== EFEMP2 (EGF containing fibulin extracellular matrix protein 2) in Bos taurus [Q0IIG2] ==

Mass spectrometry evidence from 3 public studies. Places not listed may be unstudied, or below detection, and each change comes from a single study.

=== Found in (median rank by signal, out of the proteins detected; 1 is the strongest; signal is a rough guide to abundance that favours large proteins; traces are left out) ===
  vitreous humor [no. 410 of 1200 (1 study)]

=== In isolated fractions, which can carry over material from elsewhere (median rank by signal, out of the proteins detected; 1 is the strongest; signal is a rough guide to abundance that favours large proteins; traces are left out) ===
  articular cartilage, culture medium [no. 89 of 470 (1 study)]
  ovarian medulla, decellularized extracellular matrix [no. 200 of 2200 (1 study)]
  ovarian cortex, decellularized extracellular matrix [no. 190 of 1900 (1 study)]
  vitreous humor, extracellular vesicles [no. 160 of 970 (1 study)]
  oviduct, decellularized extracellular matrix [no. 350 of 2500 (1 study)]
  endometrium, decellularized extracellular matrix [no. 520 of 1900 (1 study)]

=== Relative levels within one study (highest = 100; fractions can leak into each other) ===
  ovarian medulla decellularized extracellular matrix 100, ovarian cortex decellularized extracellular matrix 92, oviduct decellularized extracellular matrix 41, endometrium decellularized extracellular matrix 21

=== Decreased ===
  TNFα/IL-6/sIL-6R cytokines vs untreated, in culture medium of knee articular cartilage explants from 1-2-week-old calves: 2.9x (n=3)
  dexamethasone vs untreated, in culture medium of knee articular cartilage explants from 1-2-week-old calves: 2x (n=3)

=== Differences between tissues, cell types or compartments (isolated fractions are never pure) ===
  endometrium vs oviduct, in Bos taurus decellularized extracellular matrix: 1.8x lower (n=10)